Tgfbrap1, Transforming growth factor, beta receptor associated protein 1 in Rattus norvegicus

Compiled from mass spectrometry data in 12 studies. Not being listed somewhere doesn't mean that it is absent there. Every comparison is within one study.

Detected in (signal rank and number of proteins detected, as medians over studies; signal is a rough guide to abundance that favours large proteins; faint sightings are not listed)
- NR8383 cells	#3100 of 6000 (1 study)
- neurointermediate lobe of pituitary	#3500 of 7300 (2 studies, 3200 to 3800)
- hippocampus	#4300 of 8500 (2 studies, 3600 to 5000)
- heart	#4000 of 6700 (1 study)
- spinal cord	#4300 of 6700 (2 studies, 4200 to 4500)
- cultured neuronal cells	#4300 of 6300 (1 study)
- frontal cortex	#4500 of 6700 (1 study)
- INS-1E cells	#6200 of 10000 (1 study)

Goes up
- 7-day myotubes vs undifferentiated myoblasts [membrane-enriched fraction of rat L6 myoblast cell line differentiated into myotubes]: 1.4× (n=3)